PP_3145 DUF3313 domain-containing protein in Pseudomonas putida [Q88I56]

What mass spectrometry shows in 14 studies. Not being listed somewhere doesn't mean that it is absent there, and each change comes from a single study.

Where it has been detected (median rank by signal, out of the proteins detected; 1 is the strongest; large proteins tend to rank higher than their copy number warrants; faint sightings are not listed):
- cultured cells  rank 560 of 2000 (14 studies, middle half 370 to 670)

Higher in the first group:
- engineered Pseudomonas putida KT2440 strain 2162 cells; fleQ deletion vs parent strain: 1.8× (n=4)
- Pseudomonas putida KT2440 wild-type strain cultures; acetate vs glucose as carbon source: 14× (n=3)
- cells of engineered Pseudomonas putida KT2440 strains; evolved strain LSM1 vs parental strain JE3692, both in high sugar mixture medium: 1.9× (n=4)
- Pseudomonas putida KT2440 CRISPRi strains engineered for isoprenol production; CRISPRi PP_0813+PP_0814+PP_0815 vs control strain: 1.7× (n=3)

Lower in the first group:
- engineered Pseudomonas putida KT2440 strain grown in M9 minimal medium; L-malate added to D-alanine vs D-alanine alone: 3.3× (n=3)
- Pseudomonas putida KT2440 strain HGL0496 cultured in M9 glucose medium; isoprenol vs no isoprenol: 5× (n=3)
- Pseudomonas putida KT2440 strain HGL0500 cultured in M9 glucose medium; isoprenol vs no isoprenol: 3.4× (n=3)
- Pseudomonas putida KT2440 strain HGL0640 cultured in M9 glucose medium; isoprenol vs no isoprenol: 7.4× (n=3)
- Pseudomonas putida KT2440 carrying an empty vector; 1 g/L isoprenol vs no isoprenol: 4.1× (n=4)
- Pseudomonas putida KT2440 isoprenol-producing CRISPRi strains; CRISPRi of PP_0813, PP_1769, PP_4189 vs control strain: 2.2× (n=3)
- Pseudomonas putida KT2440 CRISPRi strains engineered for isoprenol production; CRISPRi PP_0368+PP_0751+PP_0813 vs control strain: 1.9× (n=3)
- Pseudomonas putida KT2440 CRISPRi strains engineered for isoprenol production; CRISPRi PP_0368+PP_0812+PP_0815+PP_2136 vs control strain: 1.9× (n=3)
- Pseudomonas putida KT2440 CRISPRi strains engineered for isoprenol production; CRISPRi PP_0812+PP_0815+PP_2136 vs control strain: 2× (n=3)